## Homo sapiens CDCA5, Sororin (entries 1 to 189 of 379)

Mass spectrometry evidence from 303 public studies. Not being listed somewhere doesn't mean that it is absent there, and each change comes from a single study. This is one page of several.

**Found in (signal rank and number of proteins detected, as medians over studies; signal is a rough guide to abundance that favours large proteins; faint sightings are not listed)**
- SEM cells; no. 1800 of 8100 (1 study)
- AMO-1 cells; no. 1400 of 2600 (1 study)
- neutrophils; no. 1500 of 2500 (1 study)
- pluripotent stem cells; no. 2200 of 5600 (1 study)
- T-ALL cells; no. 2600 of 7500 (1 study)
- T cells; no. 1900 of 3700 (1 study)
- CD8+ CAR-T cells; no. 2600 of 6400 (1 study)
- HMC3 cells; no. 2900 of 8100 (2 studies, 2500 to 3400)
- HD-MB03 cells; no. 2200 of 4300 (2 studies, 2100 to 2300)
- embryonic stem cells; no. 2900 of 7200 (5 studies, 2000 to 6000)
- T-REx-293 cells; no. 3300 of 8900 (1 study)
- SK-MEL-147 cells; no. 3100 of 8000 (1 study)
- MOLT-4 cells; no. 2800 of 6100 (1 study)
- LP-1 cells; no. 3200 of 8100 (1 study)
- KM12 cells; no. 3000 of 6700 (1 study)
- Flp-In T-REx 293 cells; no. 3300 of 8300 (1 study)
- NCI-H23 cells; no. 2800 of 6100 (2 studies, 2100 to 3600)
- CD4+ T cells; no. 3200 of 7700 (2 studies, 1800 to 4700)
- DAOY cells; no. 3100 of 7000 (1 study)
- H460 cells; no. 3000 of 6500 (1 study)
- PANC-1 cells; no. 3300 of 7800 (3 studies, 2000 to 3600)
- EBC-1 cells; no. 3200 of 7100 (1 study)
- BLM cells; no. 3300 of 7700 (1 study)
- A375 cells; no. 3400 of 8000 (3 studies, 960 to 5600)
- neural progenitor cells; no. 3300 of 7300 (3 studies, 2600 to 3800)
- induced pluripotent stem cells; no. 3400 of 7800 (12 studies, middle half 3100 to 3900)
- HL-60 cells; no. 2900 of 5600 (2 studies, 2800 to 3000)
- trophectoderm-like cells; no. 3600 of 8600 (1 study)
- MFM223 and MDA-MB-231 cells; no. 3200 of 6900 (1 study)
- SW480 cells; no. 3400 of 7400 (6 studies, 2800 to 5500)
- LPS141 cells; no. 3600 of 8200 (1 study)
- SK-OV-3 cells; no. 2500 of 3900 (1 study)
- BT-474 cells; no. 3500 of 7700 (2 studies, 3400 to 3600)
- MDA-MB-415 cells; no. 2500 of 4000 (1 study)
- RC-K8 cells; no. 3500 of 7800 (1 study)
- iPSC-derived cardiomyocytes; no. 4200 of 11000 (1 study)
- BeWo b30 cells; no. 2600 of 4000 (1 study)
- K562 cells; no. 3400 of 7000 (14 studies, middle half 3000 to 3800)
- NBL-S cells; no. 2600 of 3900 (1 study)
- RKO cells; no. 3500 of 7000 (5 studies, 2300 to 4300)
- lymphoma cell lines; no. 4000 of 9100 (1 study)
- Jurkat cells; no. 3600 of 7600 (6 studies, 3300 to 5300)
- HEK293T cells; no. 3500 of 7000 (20 studies, middle half 2700 to 4100)
- iPSC-derived midbrain progenitor cells; no. 3500 of 6700 (1 study)
- ChiPS4 cells; no. 2700 of 3900 (1 study)
- OVCAR-8 cells; no. 3500 of 6600 (1 study)
- Caco-2 cells (Homo sapiens with Severe acute respiratory syndrome coronavirus 2); no. 2900 of 4500 (1 study)
- NCI-H2030 cells; no. 3800 of 7900 (1 study)
- MDA-MB-468 cells; no. 3900 of 8200 (2 studies, 3300 to 4400)
- MM.1S cells; no. 3600 of 6900 (4 studies, 2200 to 4600)
- U2OS cells; no. 3800 of 7500 (6 studies, 1900 to 4900)
- HEL cells; no. 3300 of 5500 (1 study)
- T2 cells; no. 3000 of 4700 (1 study)
- SK-N-BE(2) cells (Homo sapiens with Human alphaherpesvirus 3); no. 3400 of 5600 (1 study)
- OPM-2 cells; no. 4100 of 8100 (1 study)
- colon cancer cells; no. 3500 of 6100 (1 study)
- A431 cells; no. 4000 of 7900 (1 study)
- Ishikawa cells; no. 3700 of 6800 (1 study)
- Caco-2 cells; no. 3100 of 4500 (1 study)
- U1 cells (Homo sapiens with Human immunodeficiency virus 1); no. 3700 of 6400 (1 study)
- RS4;11 cells; no. 3500 of 5800 (1 study)
- MIA PaCa-2 cells; no. 3900 of 7400 (2 studies, 3900 to 4000)
- SW620 cells; no. 3900 of 7300 (2 studies, 3600 to 4200)
- fibroblasts; no. 4000 of 7500 (2 studies, 3900 to 4100)
- MelJuSo cells; no. 3800 of 6700 (1 study)
- KG-1a cells; no. 3600 of 6000 (1 study)
- MEG-01 cells; no. 4000 of 7400 (1 study)
- HaCaT cells; no. 4200 of 8400 (3 studies, 3800 to 4400)
- NALM-6 cells; no. 4200 of 8100 (1 study)
- U937 cells; no. 3900 of 6800 (2 studies, 3700 to 4000)
- HAP1 cells; no. 4000 of 7200 (8 studies, middle half 3500 to 4000)
- NCI-H660 cells; no. 4600 of 9500 (1 study)
- NB4 cells; no. 3700 of 6000 (1 study)
- fibroblasts (Homo sapiens with Murine respirovirus); no. 4100 of 7300 (1 study)
- NCI-H1975 cells; no. 4200 of 7900 (1 study)
- iPSC-derived neurons; no. 3800 of 6300 (2 studies, 3100 to 4500)
- HEK293 cells; no. 4100 of 7300 (18 studies, middle half 3400 to 4200)
- MDA-MB-231-LM2 cells; no. 3600 of 5600 (1 study)
- SK-N-BE(2) cells; no. 3600 of 5600 (1 study)
- HEK293T cells (Homo sapiens with Severe acute respiratory syndrome coronavirus 2); no. 3500 of 5200 (1 study)
- KM12SM cells; no. 4000 of 6700 (1 study)
- UM-UC-3 cells; no. 3500 of 5200 (1 study)
- HMy2.C1R cells; no. 4300 of 7700 (1 study)
- HUVEC-CS cells; no. 3800 of 5900 (1 study)
- D283 Med cells; no. 4800 of 9600 (1 study)
- Ramos cells; no. 4000 of 6700 (2 studies, 3500 to 4600)
- JJN-3 cells; no. 4600 of 8400 (1 study)
- MDA-MB-231 cells; no. 4000 of 6500 (10 studies, middle half 3600 to 5000)
- THP-1 cells; no. 3900 of 6100 (3 studies, 1600 to 4100)
- MCF7 cells; no. 4300 of 7500 (8 studies, middle half 3700 to 4800)
- Huh7 cells (Homo sapiens with MERS coronavirus); no. 4200 of 6900 (1 study)
- SU.86.86 cells; no. 4500 of 7900 (1 study)
- SNU-C5 cells (Homo sapiens with Escherichia coli); no. 4800 of 9100 (1 study)
- HEL92.1.7 cells; no. 3800 of 5800 (1 study)
- IMR-90 cells; no. 4400 of 7500 (1 study)
- KG-1 cells; no. 3900 of 6000 (1 study)
- SUM159PT cells; no. 4100 of 6400 (2 studies, 3800 to 4300)
- SNU-C5 cells; no. 4500 of 8000 (1 study)
- A549-ACE2 cells (Homo sapiens with Severe acute respiratory syndrome coronavirus 2); no. 3900 of 5700 (1 study)
- KM12L4a cells; no. 3900 of 5600 (1 study)
- HepG2 cells; no. 4700 of 8200 (6 studies, 4200 to 6400)
- gastric cancer cell lines; no. 4500 of 7500 (1 study)
- SD-1 cells; no. 3900 of 5700 (1 study)
- KYSE-270 cells; no. 4700 of 8300 (1 study)
- GAMG cells; no. 4500 of 7400 (1 study)
- OECM-1 cells; no. 4300 of 6700 (1 study)
- HPAC cells; no. 4100 of 6100 (1 study)
- hESC-derived organoids; no. 4400 of 7200 (1 study)
- SKM-1 cells; no. 4100 of 6000 (1 study)
- HaCaT cells (Homo sapiens with Human alphaherpesvirus 1); no. 4300 of 6600 (1 study)
- PEO1 cells; no. 4200 of 6300 (1 study)
- HT-29 cells; no. 5100 of 9100 (3 studies, 5000 to 5200)
- Huh7 cells; no. 4700 of 7900 (6 studies, 4100 to 4900)
- TIG-3 cells; no. 4300 of 6700 (1 study)
- HCT116 cells; no. 4700 of 7600 (10 studies, middle half 3900 to 5300)
- 1321N1 cells; no. 5600 of 11000 (1 study)
- embryoid bodies; no. 4600 of 7200 (1 study)
- 293T cells (Homo sapiens with Severe acute respiratory syndrome coronavirus 2); no. 4700 of 7600 (1 study)
- SH-SY5Y cells; no. 5000 of 8400 (7 studies, 4500 to 5200)
- SK-MEL-2 cells; no. 4400 of 6600 (1 study)
- TT cells; no. 4900 of 8100 (1 study)
- NCI-H929 cells; no. 5000 of 8500 (1 study)
- DLD-1 cells; no. 5300 of 9300 (2 studies, 4800 to 5800)
- A549 cells; no. 4900 of 7900 (7 studies, 3100 to 5600)
- 293T cells; no. 4800 of 7600 (1 study)
- urothelial cells (Homo sapiens with BK polyomavirus); no. 4800 of 7500 (1 study)
- prostate cancer cells; no. 5400 of 9600 (1 study)
- glioblastoma cells; no. 4700 of 7200 (1 study)
- Huh7 cells (Homo sapiens with Severe acute respiratory syndrome coronavirus 2); no. 4800 of 7600 (1 study)
- NCI-H1568 cells; no. 4700 of 7200 (1 study)
- PC-3 cells; no. 4900 of 7600 (3 studies, 4600 to 5800)
- KM12C cells; no. 4600 of 6800 (1 study)
- H441 cells; no. 5000 of 7700 (2 studies, 4700 to 5300)
- OV231 cells; no. 4800 of 7200 (1 study)
- OVCAR-3 cells; no. 4900 of 7300 (1 study)
- cancer cell lines; no. 5000 of 7300 (1 study)
- renal proximal tubular epithelial cells (Homo sapiens with BK polyomavirus); no. 5100 of 7500 (1 study)
- SK-MEL-28 cells; no. 6200 of 11000 (1 study)
- A549 cells (Homo sapiens with Influenza A virus); no. 5500 of 8600 (1 study)
- HT-1080 cells; no. 5500 of 8500 (2 studies, 5500 to 5600)
- urothelial cells; no. 5200 of 7500 (1 study)
- LS1034 cells; no. 5300 of 7900 (1 study)
- Flp-In 293 cells; no. 5300 of 7700 (1 study)
- MD55A3 cells; no. 5300 of 7700 (1 study)
- cultured cancer cells; no. 5500 of 8300 (1 study)
- leukemic stem/progenitor cells; no. 5400 of 7800 (1 study)
- Merkel cell carcinoma xenograft tumor (Homo sapiens with Mus musculus); no. 6400 of 11000 (1 study)
- HEK293 Flp-In cells; no. 5700 of 8400 (1 study)
- LNCaP cells; no. 6100 of 8800 (1 study)
- LS180 cells; no. 6800 of 11000 (1 study)
- foreskin fibroblasts; no. 6200 of 8800 (1 study)

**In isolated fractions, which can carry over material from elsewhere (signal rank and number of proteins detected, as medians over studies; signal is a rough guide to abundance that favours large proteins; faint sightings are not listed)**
- U2OS cells, chromatin; no. 930 of 3600 (2 studies, 820 to 1000)
- Jurkat cells, extracellular vesicles; no. 1100 of 4600 (1 study)
- HEK293 cells, Sarkosyl-soluble fraction; no. 940 of 3300 (1 study)

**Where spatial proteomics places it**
- nucleus; NCI-H1568 cells, NCI-H1975 cells, NCI-H2009 cells, NCI-H727 cells, HEK293 cells
- nucleus, including speckles; HCC827 cells, MCF7 cells, NCI-H322 cells, U251 cells

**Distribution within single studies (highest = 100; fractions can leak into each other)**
- haematopoietic and lymphoid cancer cell lines 100, bone cancer cell lines 84, autonomic ganglia cancer cell lines 75, esophagus cancer cell lines 69, down to pleura cancer cell lines 17
- HCC1599 cells 100, HCC1937 cells 84, BT-549 cells 77, MDA-MB-468 cells 76, down to SUM185PE cells 36
- HPB-ALL cells 100, DND-41 cells 81, 380 cells 75, HAL-01 cells 73, down to TALL-104 cells 36
- induced pluripotent stem cells 100
- PH5CH hepatocytes 100, HuH-6 cells 78, Hep3B cells 60, HLE cells 55, down to SNU-182 cells 11
- K562 cells 100, SK-MEL-147 cells 76, BLM cells 66, LPS141 cells 62, down to SK-MEL-2 cells 39
- PANC-1 cells 100, MIA PaCa-2 cells 68, HPAC cells 60, SW1990 cells 33, down to Panc 10.05 cells 6
- PH5CH cells 100, Huh-6 cells 79, PH5CH-LTm cells 77, PH5CM-LTb1 cells 72, down to SNU-182 cells 11
- fractions of neural stem cells: nucleus 100, whole 17, cytosol 5

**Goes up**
- gemcitabine (20 nM, 24 h) vs untreated, in human A375 melanoma cells: 2.7x (n=3)
- CR-1-31-B (10 nM, 36 h) vs DMSO, in human A375 melanoma cells: 2x (n=4)
- CR-1-31-B (10 nM, 36 h) vs DMSO, in BRAF-inhibitor-resistant human A375R melanoma cells selected with PLX4032: 1.7x (n=4)
- NS1 G184R vs NS1 G184 virus (F103/M106 background), in human A549 cells: quantified only in FM G184R (n=6)
- SARS-CoV-2 infection (24 h) vs mock, in human Calu-3 cells: 1.4x (n=3)
- polychromatophilic stage vs late basophilic stage, in FACS-sorted erythroid cells from in vitro differentiation of human CD34+ hematopoietic stem and progenitor cells: 1.6x (n=4)
- Sendai virus (8 h) vs uninfected, in human fibroblast cells: 1.3x (n=2)
- BRG1 knockout after 8 months vs early time point, in human HCT116 colorectal cancer cells: 1.3x (n=2)
- dTAG ligand treatment vs untreated, in human HCT116 cells with dTAG-tagged Symplekin: 2.1x (n=4)
- hypoxia (1% O2, 1 week) vs normoxia (21% O2), in human HEK293 wild-type cells: 2.9x (n=3)
- chronic heat stress 39 °C for 1 day vs 37 °C, wild type, in human HEK293T cells: 1.6x (n=3)
- MG132 vs DMSO in complete medium, in human HEK293T cells: 2.2x (n=4)
- MLN4924 vs DMSO in complete medium, in human HEK293T cells: 2.1x (n=4)
- MG132 vs DMSO in cysteine-free medium, in human HEK293T cells: 2.3x (n=4)
- MLN4924 vs DMSO in cysteine-free medium, in human HEK293T cells: 2.2x (n=4)
- narciclasine (24 h) vs DMSO, in human HMC3 microglial cells: 3.2x (n=3)
- Torin2 (24 h) vs DMSO, in human HMC3 microglial cells: 2x (n=3)
- NCGC-6782 (1 µM, 24 h) vs DMSO, in human HT-1080 cells: 1.9x (n=4)
- 6 h (S phase) vs 0 h after release from palbociclib arrest, in human hTERT-RPE-1 cells synchronised with palbociclib: 1.8x (n=2)
- 10 h (G2) vs 0 h after release from palbociclib arrest, in human hTERT-RPE-1 cells synchronised with palbociclib: 2.5x (n=2)
- 15 h (M/early G1) vs 0 h after release from palbociclib arrest, in human hTERT-RPE-1 cells synchronised with palbociclib: 2.5x (n=2)
- iPSC 201B7 vs parental dermal fibroblasts, in human induced pluripotent stem cells 201B7 vs human dermal fibroblasts HDF1388 in culture: quantified only in iPSC (n=3)
- passage 0 vs day 17 of differentiation, in human induced pluripotent stem cells differentiated into keratinocytes in culture: 2.3x (n=5)
- activation for 6 h vs unstimulated, in human Jurkat T cells: 1.7x (n=3)